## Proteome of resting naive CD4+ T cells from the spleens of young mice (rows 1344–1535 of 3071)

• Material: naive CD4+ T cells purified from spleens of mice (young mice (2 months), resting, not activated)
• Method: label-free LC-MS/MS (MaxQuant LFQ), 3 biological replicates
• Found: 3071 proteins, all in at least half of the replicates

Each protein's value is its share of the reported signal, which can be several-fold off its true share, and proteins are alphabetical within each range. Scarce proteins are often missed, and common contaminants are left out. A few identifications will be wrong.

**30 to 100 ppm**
Gene name	Protein id	Protein
Abcf2	Q99LE6	ATP-binding cassette sub-family F member 2
Acsf2	Q8VCW8	Medium-chain acyl-CoA ligase ACSF2, mitochondrial
Ada	P03958	Adenosine deaminase
Adpgk	Q8VDL4	ADP-dependent glucokinase
Adprh	P54923	ADP-ribosylhydrolase ARH1
Adprs	Q8CG72	ADP-ribosylhydrolase ARH3
Afg3l2	Q8JZQ2	Mitochondrial inner membrane m-AAA protease component AFG3L2
Agfg1	Q8K2K6	Arf-GAP domain and FG repeat-containing protein 1
Agk	Q9ESW4	Acylglycerol kinase, mitochondrial
Ahctf1	Q8CJF7	Protein ELYS
Aimp2	Q8R010	Aminoacyl tRNA synthase complex-interacting multifunctional protein 2
Aldh4a1	Q8CHT0	Delta-1-pyrroline-5-carboxylate dehydrogenase, mitochondrial
Ap1m1	P35585	AP-1 complex subunit mu-1
Ap2a2	P17427	AP-2 complex subunit alpha-2
Ap2m1	P84091	AP-2 complex subunit mu
Apmap	Q9D7N9	Adipocyte plasma membrane-associated protein
Arhgap30	Q640N3	Rho GTPase-activating protein 30
Atad3a	Q925I1	ATPase family AAA domain-containing protein 3A
Atp1b3	P97370	Sodium/potassium-transporting ATPase subunit beta-3
Bacc1	Q9DCT6	BPTF-associated chromatin complex component 1
Bop1	P97452	Ribosome biogenesis protein BOP1
Bphl	Q8R164	Serine hydrolase BPHL
Brd4	Q9ESU6	Bromodomain-containing protein 4
Brix1	Q9DCA5	Ribosome biogenesis protein BRX1 homolog
Bysl	O54825	Bystin
Cbx5	Q61686	Chromobox protein homolog 5
Cd3d	P04235	T-cell surface glycoprotein CD3 delta chain
Cisd1	Q91WS0	CDGSH iron-sulfur domain-containing protein 1
Cisd2	Q9CQB5	CDGSH iron-sulfur domain-containing protein 2
Ckap4	Q8BMK4	Cytoskeleton-associated protein 4
Clip1	Q922J3	CAP-Gly domain-containing linker protein 1
Cope	O89079	Coatomer subunit epsilon
Cpsf1	Q9EPU4	Cleavage and polyadenylation specificity factor subunit 1
Cpsf2	O35218	Cleavage and polyadenylation specificity factor subunit 2
Cpsf3	Q9QXK7	Cleavage and polyadenylation specificity factor subunit 3
Cpt1a	P97742	Carnitine O-palmitoyltransferase 1, liver isoform
Creb1	Q01147	Cyclic AMP-responsive element-binding protein 1
Csnk2b	P67871	Casein kinase II subunit beta
Ctnnbl1	Q9CWL8	Beta-catenin-like protein 1
Ctps2	P70303	CTP synthase 2
Ctsa	P16675	Lysosomal protective protein
Ctss	O70370	Cathepsin S
Cul3	Q9JLV5	Cullin-3
Cwf19l1	Q8CI33	CWF19-like protein 1
Ddi2	A2ADY9	Protein DDI1 homolog 2
Drap1	Q9D6N5	Dr1-associated corepressor
Drg1	P32233	Developmentally-regulated GTP-binding protein 1
Drg2	Q9QXB9	Developmentally-regulated GTP-binding protein 2
Ebp	P70245	3-beta-hydroxysteroid-Delta(8),Delta(7)-isomerase
Eef1e1	Q9D1M4	Eukaryotic translation elongation factor 1 epsilon-1
Elob	P62869	Elongin-B
Ermp1	Q3UVK0	Endoplasmic reticulum metallopeptidase 1
Etfdh	Q921G7	Electron transfer flavoprotein-ubiquinone oxidoreductase, mitochondrial
Exosc6	Q8BTW3	Exosome complex component MTR3
Exosc7	Q9D0M0	Exosome complex exonuclease RRP42
Fabp5	Q05816	Fatty acid-binding protein 5
Faf2	Q3TDN2	FAS-associated factor 2
Fcf1	Q9CTH6	rRNA-processing protein FCF1 homolog
Fgg	Q8VCM7	Fibrinogen gamma chain
Gabpa	Q00422	GA-binding protein alpha chain
Gatad2b	Q8VHR5	Transcriptional repressor p66-beta
Gfus	P23591	GDP-L-fucose synthase
Glrx	Q9QUH0	Glutaredoxin-1
Glrx5	Q80Y14	Glutaredoxin-related protein 5, mitochondrial
Glul	P15105	Glutamine synthetase
Gps1	Q99LD4	COP9 signalosome complex subunit 1
Gpsm3	Q3U1Z5	G-protein-signaling modulator 3
Grhpr	Q91Z53	Glyoxylate reductase/hydroxypyruvate reductase
Grk6	O70293	G protein-coupled receptor kinase 6
Hdlbp	Q8VDJ3	Vigilin
Hells	Q60848	Lymphocyte-specific helicase
Hmgb3	O54879	High mobility group protein B3
Hmox2	O70252	Heme oxygenase 2
Hsd17b12	O70503	Very-long-chain 3-oxoacyl-CoA reductase
Hspa14	Q99M31	Heat shock 70 kDa protein 14
Ifit1	Q64282	Antiviral innate immune response effector IFIT1
Impdh1	P50096	Inosine-5'-monophosphate dehydrogenase 1
Inpp1	P49442	Inositol polyphosphate 1-phosphatase
Ints3	Q7TPD0	Integrator complex subunit 3
Ipo7	Q9EPL8	Importin-7
Itpa	Q9D892	Inosine triphosphate pyrophosphatase
Larp1	Q6ZQ58	La-related protein 1
Lman2	Q9DBH5	Vesicular integral-membrane protein VIP36
Lsm4	Q9QXA5	U6 snRNA-associated Sm-like protein LSm4
Macf1	Q9QXZ0	Microtubule-actin cross-linking factor 1, isoforms 1/2/3/4
Manf	Q9CXI5	Mesencephalic astrocyte-derived neurotrophic factor
Mapk14	P47811	Mitogen-activated protein kinase 14
Mat2b	Q99LB6	Methionine adenosyltransferase 2 subunit beta
MGI:1913526	Q9D937	Uncharacterized protein C11orf98 homolog
Mpst	Q99J99	3-mercaptopyruvate sulfurtransferase
Mrto4	Q9D0I8	mRNA turnover protein 4 homolog
Msra	Q9D6Y7	Mitochondrial peptide methionine sulfoxide reductase
Mtdh	Q80WJ7	Protein LYRIC
Nampt	Q99KQ4	Nicotinamide phosphoribosyltransferase
Ncf2	O70145	Neutrophil cytosol factor 2
Ncln	Q8VCM8	BOS complex subunit NCLN
Ndufa12	Q7TMF3	NADH dehydrogenase [ubiquinone] 1 alpha subcomplex subunit 12
Ndufa13	Q9ERS2	NADH dehydrogenase [ubiquinone] 1 alpha subcomplex subunit 13
Ndufa5	Q9CPP6	NADH dehydrogenase [ubiquinone] 1 alpha subcomplex subunit 5
Ndufb10	Q9DCS9	NADH dehydrogenase [ubiquinone] 1 beta subcomplex subunit 10
Ndufb4	Q9CQC7	NADH dehydrogenase [ubiquinone] 1 beta subcomplex subunit 4
Ndufs6	P52503	NADH dehydrogenase [ubiquinone] iron-sulfur protein 6, mitochondrial
Nedd8	P29595	Ubiquitin-like protein NEDD8
Nmi	O35309	N-myc-interactor
Nmt1	O70310	Glycylpeptide N-tetradecanoyltransferase 1
Nnt	Q61941	NAD(P) transhydrogenase, mitochondrial
Nop16	Q9CPT5	Nucleolar protein 16
Nrdc	Q8BHG1	Nardilysin
Nt5c3b	Q3UFY7	7-methylguanosine phosphate-specific 5'-nucleotidase
Nudt5	Q9JKX6	ADP-sugar pyrophosphatase
Nup160	Q9Z0W3	Nuclear pore complex protein Nup160
Opa1	P58281	Dynamin-like GTPase OPA1, mitochondrial
Pclaf	Q9CQX4	PCNA-associated factor
Pdap1	Q3UHX2	28 kDa heat- and acid-stable phosphoprotein
Pde12	Q3TIU4	2',5'-phosphodiesterase 12
Pdlim2	Q8R1G6	PDZ and LIM domain protein 2
Pdxk	Q8K183	Pyridoxal kinase
Pelp1	Q9DBD5	Proline-, glutamic acid- and leucine-rich protein 1
Pes1	Q9EQ61	Pescadillo homolog
Pfdn5	Q9WU28	Prefoldin subunit 5
Pgm2l1	Q8CAA7	Glucose 1,6-bisphosphate synthase
Pik3r1	P26450	Phosphatidylinositol 3-kinase regulatory subunit alpha
Pin4	Q9CWW6	Peptidyl-prolyl cis-trans isomerase NIMA-interacting 4
Plin3	Q9DBG5	Perilipin-3
Polr2e	Q80UW8	DNA-directed RNA polymerases I, II, and III subunit RPABC1
Polr2h	Q923G2	DNA-directed RNA polymerases I, II, and III subunit RPABC3
Ppil1	Q9D0W5	Peptidyl-prolyl cis-trans isomerase-like 1
Ppil4	Q9CXG3	Peptidyl-prolyl cis-trans isomerase-like 4
Ppp3cb	P48453	Serine/threonine-protein phosphatase 2B catalytic subunit beta isoform
Ppp5c	Q60676	Serine/threonine-protein phosphatase 5
Prkcq	Q02111	Protein kinase C theta type
Prpf38b	Q80SY5	Pre-mRNA-splicing factor 38B
Prpsap1	Q9D0M1	Phosphoribosyl pyrophosphate synthase-associated protein 1
Psat1	Q99K85	Phosphoserine aminotransferase
Psmd4	O35226	26S proteasome non-ATPase regulatory subunit 4
Ptpn2	Q06180	Tyrosine-protein phosphatase non-receptor type 2
Rab18	P35293	Ras-related protein Rab-18
Rab1b	Q9D1G1	Ras-related protein Rab-1B
Rbm15	Q0VBL3	RNA-binding protein 15
Rbm17	Q8JZX4	Splicing factor 45
Rcsd1	Q3UZA1	CapZ-interacting protein
Rer1	Q9CQU3	Protein RER1
Rflnb	Q5SVD0	Refilin-B
Rnf114	Q9ET26	E3 ubiquitin-protein ligase RNF114
Rpa2	Q62193	Replication protein A 32 kDa subunit
Rpa3	Q9CQ71	Replication protein A 14 kDa subunit
Rsu1	Q01730	Ras suppressor protein 1
S100a10	P08207	Protein S100-A10
S100a8	P27005	Protein S100-A8
Samm50	Q8BGH2	Sorting and assembly machinery component 50 homolog
Sap18	O55128	Histone deacetylase complex subunit SAP18
Sash3	Q8K352	SAM and SH3 domain-containing protein 3
Sdr39u1	Q5M8N4	Epimerase family protein SDR39U1
Sec13	Q9D1M0	Protein SEC13 homolog
Septin11	Q8C1B7	Septin-11
Sh3bgrl	Q9JJU8	Adapter Sh3bgrl
Skap1	Q3UUV5	Src kinase-associated phosphoprotein 1
Skic8	Q9ERF3	Superkiller complex protein 8
Slfn5	Q8CBA2	Schlafen family member 5
Smap	Q9R0P4	Small acidic protein
Smarce1	O54941	SWI/SNF-related matrix-associated actin-dependent regulator of chromatin subfamily E member 1
Snx1	Q9WV80	Sorting nexin-1
Srsf4	Q8VE97	Serine/arginine-rich splicing factor 4
Ssbp1	Q9CYR0	Single-stranded DNA-binding protein, mitochondrial
Ssr1	Q9CY50	Translocon-associated protein subunit alpha
Ssu72	Q9CY97	RNA polymerase II subunit A C-terminal domain phosphatase SSU72
Stag2	O35638	Cohesin subunit SA-2
Tbc1d15	Q9CXF4	TBC1 domain family member 15
Tdrp	Q8C5P7	Testis development-related protein
Tecr	Q9CY27	Very-long-chain enoyl-CoA reductase
Tgfb1	P04202	Transforming growth factor beta-1 proprotein
Tial1	P70318	Nucleolysin TIAR
Timm9	Q9WV98	Mitochondrial import inner membrane translocase subunit Tim9
Tlk1	Q8C0V0	Serine/threonine-protein kinase tousled-like 1
Tm9sf2	P58021	Transmembrane 9 superfamily member 2
Tomm70	Q9CZW5	Mitochondrial import receptor subunit TOM70
Tpp1	O89023	Tripeptidyl-peptidase 1
Uba3	Q8C878	NEDD8-activating enzyme E1 catalytic subunit
Uba6	Q8C7R4	Ubiquitin-like modifier-activating enzyme 6
Ubash3a	Q3V3E1	Ubiquitin-associated and SH3 domain-containing protein A
Ube2k	P61087	Ubiquitin-conjugating enzyme E2 K
Ubr4	A2AN08	E3 ubiquitin-protein ligase UBR4
Vamp8	O70404	Vesicle-associated membrane protein 8
Vps26b	Q8C0E2	Vacuolar protein sorting-associated protein 26B
Vps29	Q9QZ88	Vacuolar protein sorting-associated protein 29
Vps4b	P46467	Vacuolar protein sorting-associated protein 4B
Wdr46	Q9Z0H1	WD repeat-containing protein 46
Wdr82	Q8BFQ4	WD repeat-containing protein 82
Xab2	Q9DCD2	Pre-mRNA-splicing factor SYF1
Xrcc5	P27641	X-ray repair cross-complementing protein 5
Xrcc6	P23475	X-ray repair cross-complementing protein 6
Zc3h4	Q6ZPZ3	Zinc finger CCCH domain-containing protein 4